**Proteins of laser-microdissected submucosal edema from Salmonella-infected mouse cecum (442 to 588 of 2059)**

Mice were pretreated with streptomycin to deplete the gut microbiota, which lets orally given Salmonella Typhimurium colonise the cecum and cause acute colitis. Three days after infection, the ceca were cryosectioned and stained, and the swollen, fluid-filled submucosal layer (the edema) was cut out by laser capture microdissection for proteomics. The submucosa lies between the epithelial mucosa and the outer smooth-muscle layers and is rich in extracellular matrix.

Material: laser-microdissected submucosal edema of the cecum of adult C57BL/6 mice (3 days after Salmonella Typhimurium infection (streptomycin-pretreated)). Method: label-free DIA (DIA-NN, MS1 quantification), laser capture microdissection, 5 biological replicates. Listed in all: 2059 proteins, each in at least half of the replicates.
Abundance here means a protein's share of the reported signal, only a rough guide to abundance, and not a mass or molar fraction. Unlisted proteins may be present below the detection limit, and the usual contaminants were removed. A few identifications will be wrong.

442. Map4 (Microtubule-associated protein 4) [P27546]	0.026%
443. Lyz2 (Lysozyme C-2) [P08905]	0.026%
444. Krt7 (Keratin, type II cytoskeletal 7) [Q9DCV7]	0.026%, found in 4 of 5
445. Rpl32 (Large ribosomal subunit protein eL32) [P62911]	0.026%
446. Raly (RNA-binding protein Raly) [Q64012]	0.026%
447. Igkv10-96 (Immunoglobulin kappa variable 10-96) [A0A140T8M1]	0.026%
448. Gbp2 (Guanylate-binding protein 2) [Q9Z0E6]	0.026%
449. Vapb (Vesicle-associated membrane protein-associated protein B) [Q9QY76]	0.026%
450. Misp (Mitotic interactor and substrate of PLK1) [Q9D279]	0.026%, found in 4 of 5
451. Lrrc59 (Leucine-rich repeat-containing protein 59) [Q922Q8]	0.025%
452. Sec22b (Vesicle-trafficking protein SEC22b) [O08547]	0.025%
453. Nid1 (Nidogen-1) [P10493]	0.025%
454. Usp10 (Ubiquitin carboxyl-terminal hydrolase 10) [P52479]	0.025%
455. Vcp (Transitional endoplasmic reticulum ATPase) [Q01853]	0.025%
456. Chchd3 (MICOS complex subunit Mic19) [Q9CRB9]	0.025%
457. Ap1b1 (AP-1 complex subunit beta-1) [O35643]	0.025%
458. Sfxn1 (Sideroflexin-1) [Q99JR1]	0.025%
459. Dbnl (Drebrin-like protein) [Q62418]	0.025%
460. Stip1 (Stress-induced-phosphoprotein 1) [Q60864]	0.025%
461. Rpl4 (Large ribosomal subunit protein uL4) [Q9D8E6]	0.025%
462. Alyref (THO complex subunit 4) [O08583]	0.025%
463. Fgl2 (Fibroleukin) [P12804]	0.024%
464. Ctnnd1 (Catenin delta-1) [P30999]	0.024%
465. Sri (Sorcin) [Q6P069]	0.024%
466. Pdxdc1 (Pyridoxal-dependent decarboxylase domain-containing protein 1) [Q99K01]	0.024%
467. Fcgr4 (Low affinity immunoglobulin gamma Fc region receptor III-A) [A0A0B4J1G0]	0.024%
468. Dpep1 (Dipeptidase 1) [P31428]	0.024%
469. Hdlbp (Vigilin) [Q8VDJ3]	0.024%
470. F2 (Prothrombin) [P19221]	0.024%
471. Fmo2 (Dimethylaniline monooxygenase [N-oxide-forming] 2) [Q8K2I3]	0.024%
472. Mrpl12 (Large ribosomal subunit protein bL12m) [Q9DB15]	0.024%
473. Pdia4 (Protein disulfide-isomerase A4) [P08003]	0.024%
474. Ly6a (Lymphocyte antigen 6A-2/6E-1) [P05533]	0.024%
475. Capg (Macrophage-capping protein) [P24452]	0.024%
476. Ppia (Peptidyl-prolyl cis-trans isomerase A) [P17742]	0.024%
477. Rpl29 (Large ribosomal subunit protein eL29) [P47915]	0.024%
478. Anxa6 (Annexin A6) [P14824]	0.023%
479. Dsg2 (Desmoglein-2) [O55111]	0.023%
480. Cyb5a (Cytochrome b5) [P56395]	0.023%
481. Hnrnpk (Heterogeneous nuclear ribonucleoprotein K) [P61979]	0.023%
482. Vasp (Vasodilator-stimulated phosphoprotein) [P70460]	0.023%
483. Cct4 (T-complex protein 1 subunit delta) [P80315]	0.023%
484. Hnrnpc (Heterogeneous nuclear ribonucleoproteins C1/C2) [Q9Z204]	0.023%
485. Prph (Peripherin) [P15331]	0.023%
486. Ifi35 (Interferon-induced 35 kDa protein homolog) [Q9D8C4]	0.023%
487. Lgals3 (Galectin-3) [P16110]	0.023%
488. Actr3 (Actin-related protein 3) [Q99JY9]	0.023%
489. Itgb5 (Integrin beta-5) [O70309]	0.023%
490. Rab5a (Ras-related protein Rab-5A) [Q9CQD1]	0.023%
491. Itgam (Integrin alpha-M) [P05555]	0.023%
492. Psmb6 (Proteasome subunit beta type-6) [Q60692]	0.022%
493. Cltb (Clathrin light chain B) [Q6IRU5]	0.022%
494. Ndufs1 (NADH-ubiquinone oxidoreductase 75 kDa subunit, mitochondrial) [Q91VD9]	0.022%
495. Ambp (Protein AMBP) [Q07456]	0.022%
496. Sarnp (SAP domain-containing ribonucleoprotein) [Q9D1J3]	0.022%
497. Rps5 (Small ribosomal subunit protein uS7) [P97461]	0.022%
498. Eif6 (Eukaryotic translation initiation factor 6) [O55135]	0.022%
499. Arpc5l (Actin-related protein 2/3 complex subunit 5-like protein) [Q9D898]	0.022%
500. Ighg1 (Ig gamma-1 chain C region secreted form) [P01868]	0.022%
501. Serpina1d (Alpha-1-antitrypsin 1-4) [Q00897]	0.022%
502. Lsm3 (U6 snRNA-associated Sm-like protein LSm3) [P62311]	0.022%
503. Lpp (Lipoma-preferred partner homolog) [Q8BFW7]	0.022%
504. Cfl1 (Cofilin-1) [P18760]	0.022%
505. Gfap (Glial fibrillary acidic protein) [P03995]	0.022%
506. Fcgr1 (High affinity immunoglobulin gamma Fc receptor I) [P26151]	0.022%
507. Mmp10/Mmp3 (Stromelysin-2) [O55123]	0.022%
508. Rpl36 (Large ribosomal subunit protein eL36) [P47964]	0.022%
509. Pdcd10 (Programmed cell death protein 10) [Q8VE70]	0.022%
510. Calu (Calumenin) [O35887]	0.022%
511. Slmap (Sarcolemmal membrane-associated protein) [Q3URD3]	0.021%, found in 4 of 5
512. Arl8b (ADP-ribosylation factor-like protein 8B) [Q9CQW2]	0.021%
513. Atp1a3 (Sodium/potassium-transporting ATPase subunit alpha-3) [Q6PIC6]	0.021%
514. Ltf (Lactotransferrin) [P08071]	0.021%
515. Dld (Dihydrolipoyl dehydrogenase, mitochondrial) [O08749]	0.021%
516. Dpysl3 (Dihydropyrimidinase-related protein 3) [Q62188]	0.021%
517. Mcam (Cell surface glycoprotein MUC18) [Q8R2Y2]	0.021%
518. Ssr4 (Translocon-associated protein subunit delta) [Q62186]	0.021%
519. Acat1 (Acetyl-CoA acetyltransferase, mitochondrial) [Q8QZT1]	0.021%
520. Lamtor1 (Ragulator complex protein LAMTOR1) [Q9CQ22]	0.021%
521. Stx7 (Syntaxin-7) [O70439]	0.021%
522. Col3a1 (Collagen alpha-1(III) chain) [P08121]	0.021%
523. Lcp1 (Plastin-2) [Q61233]	0.021%
524. Psmd14 (26S proteasome non-ATPase regulatory subunit 14) [O35593]	0.021%
525. Gnai2 (Guanine nucleotide-binding protein G(i) subunit alpha-2) [P08752]	0.021%
526. Ifi47 (GTP-binding protein) [Q61635]	0.021%
527. Hsd17b11 (Estradiol 17-beta-dehydrogenase 11) [Q9EQ06]	0.021%
528. Eif4h (Eukaryotic translation initiation factor 4H) [Q9WUK2]	0.021%
529. Atp5pb (ATP synthase peripheral stalk subunit b, mitochondrial) [Q9CQQ7]	0.021%
530. Dynlrb1 (Dynein light chain roadblock-type 1) [P62627]	0.021%
531. Ass1 (Argininosuccinate synthase) [P16460]	0.021%
532. Bag3 (BAG family molecular chaperone regulator 3) [Q9JLV1]	0.021%
533. Synm (Synemin) [Q70IV5]	0.02%
534. Serpinf2 (Alpha-2-antiplasmin) [Q61247]	0.02%
535. Mdh1 (Malate dehydrogenase, cytoplasmic) [P14152]	0.02%
536. Col12a1 (Collagen alpha-1(XII) chain) [Q60847]	0.02%
537. Mug1 (Murinoglobulin-1) [P28665]	0.02%
538. Pafah1b1 (Platelet-activating factor acetylhydrolase IB subunit beta) [P63005]	0.02%
539. Abi1 (Abl interactor 1) [Q8CBW3]	0.02%
540. Numa1 (Nuclear mitotic apparatus protein 1) [E9Q7G0]	0.02%
541. Cfb (Complement factor B) [P04186]	0.02%
542. Snrpe (Small nuclear ribonucleoprotein E) [P62305]	0.02%
543. Supt5h (Transcription elongation factor SPT5) [O55201]	0.02%
544. Rpl37a (Large ribosomal subunit protein eL43) [P61514]	0.02%
545. Pgd (6-phosphogluconate dehydrogenase, decarboxylating) [Q9DCD0]	0.02%
546. Pcbp1 (Poly(rC)-binding protein 1) [P60335]	0.02%
547. Acadl (Long-chain specific acyl-CoA dehydrogenase, mitochondrial) [P51174]	0.02%
548. Dlg1 (Disks large homolog 1) [Q811D0]	0.02%
549. Dhx9 (ATP-dependent RNA helicase A) [O70133]	0.02%
550. Ctnna1 (Catenin alpha-1) [P26231]	0.02%
551. Copg1 (Coatomer subunit gamma-1) [Q9QZE5]	0.019%
552. Cnn3 (Calponin-3) [Q9DAW9]	0.019%
553. Gcn1 (Stalled ribosome sensor GCN1) [E9PVA8]	0.019%
554. Rab2a (Ras-related protein Rab-2A) [P53994]	0.019%
555. Hk2 (Hexokinase-2) [O08528]	0.019%
556. Snap23 (Synaptosomal-associated protein 23) [O09044]	0.019%
557. Mbl1 (Mannose-binding protein A) [P39039]	0.019%
558. Fkbp2 (Peptidyl-prolyl cis-trans isomerase FKBP2) [P45878]	0.019%
559. Ifi211/Ifi205a (Interferon-activable protein 211) [P0DOV1]	0.019%
560. Ywhaq (14-3-3 protein theta) [P68254]	0.019%
561. Rps29 (Small ribosomal subunit protein uS14) [P62274]	0.019%
562. Acaa2 (3-ketoacyl-CoA thiolase, mitochondrial) [Q8BWT1]	0.019%
563. Pdlim1 (PDZ and LIM domain protein 1) [O70400]	0.019%
564. Tcp1 (T-complex protein 1 subunit alpha) [P11983]	0.019%
565. Sntb2 (Beta-2-syntrophin) [Q61235]	0.019%
566. Snx2 (Sorting nexin-2) [Q9CWK8]	0.019%
567. Eif2a (Eukaryotic translation initiation factor 2A) [Q8BJW6]	0.018%
568. Cap1 (Adenylyl cyclase-associated protein 1) [P40124]	0.018%
569. Chmp4b (Charged multivesicular body protein 4b) [Q9D8B3]	0.018%
570. Ndufb8 (NADH dehydrogenase [ubiquinone] 1 beta subcomplex subunit 8, mitochondrial) [Q9D6J5]	0.018%
571. Ptbp1 (Polypyrimidine tract-binding protein 1) [P17225]	0.018%
572. Pabpn1 (Polyadenylate-binding protein 2) [Q8CCS6]	0.018%
573. Mrpl43 (Large ribosomal subunit protein mL43) [Q99N89]	0.018%
574. Tinagl1 (Tubulointerstitial nephritis antigen-like) [Q99JR5]	0.018%
575. B3gnt3 (N-acetyllactosaminide beta-1,3-N-acetylglucosaminyltransferase 3) [Q5JCS9]	0.018%, found in 4 of 5
576. Prdx5 (Peroxiredoxin-5, mitochondrial) [P99029]	0.018%
577. Saa4 (Serum amyloid A-4 protein) [P31532]	0.018%
578. Etf1 (Eukaryotic peptide chain release factor subunit 1) [Q8BWY3]	0.018%
579. Eif3a (Eukaryotic translation initiation factor 3 subunit A) [P23116]	0.018%
580. Dnm2 (Dynamin-2) [P39054]	0.018%
581. Acin1 (Apoptotic chromatin condensation inducer in the nucleus) [Q9JIX8]	0.018%
582. Csrp1 (Cysteine and glycine-rich protein 1) [P97315]	0.018%, found in 4 of 5
583. Cox5a (Cytochrome c oxidase subunit 5A, mitochondrial) [P12787]	0.018%
584. Atp1b3 (Sodium/potassium-transporting ATPase subunit beta-3) [P97370]	0.018%
585. Sorbs1 (Sorbin and SH3 domain-containing protein 1) [Q62417]	0.017%
586. Prdx6 (Peroxiredoxin-6) [O08709]	0.017%
587. Smarca5 (SWI/SNF-related matrix-associated actin-dependent regulator of chromatin subfamily A member 5) [Q91ZW3]	0.017%
588. Flnc (Filamin-C) [Q8VHX6]	0.017%